## PSMD12 (Proteasome 26S subunit, non-ATPase 12) in Felis catus

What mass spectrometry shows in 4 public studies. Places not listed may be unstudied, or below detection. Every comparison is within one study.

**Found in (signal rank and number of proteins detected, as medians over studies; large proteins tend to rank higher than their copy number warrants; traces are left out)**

- oocytes; no. 480 of 3200 (1 study)
- renal medulla; no. 890 of 2400 (1 study)
- blood serum; no. 720 of 1600 (1 study)
- renal cortex; no. 1000 of 2600 (1 study)
- skeletal muscle; no. 1000 of 2100 (1 study)
- connective tissue; no. 1200 of 1800 (1 study)